Gallus gallus PRMT4, Coactivator-associated arginine methyltransferase 1 [A0A2D3I4C6]

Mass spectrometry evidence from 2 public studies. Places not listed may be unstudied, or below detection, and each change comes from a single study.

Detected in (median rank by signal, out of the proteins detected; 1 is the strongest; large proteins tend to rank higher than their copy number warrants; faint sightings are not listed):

  chondrogenic micromass culture  rank 1400 of 5900 (1 study)
  embryonic fibroblasts  rank 1300 of 2300 (1 study)

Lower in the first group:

  chondrogenic micromass cultures from chicken embryonic limb bud chondroprogenitor cells; day 15 vs day 1 of chondrogenic culture: 2.5× (n=3)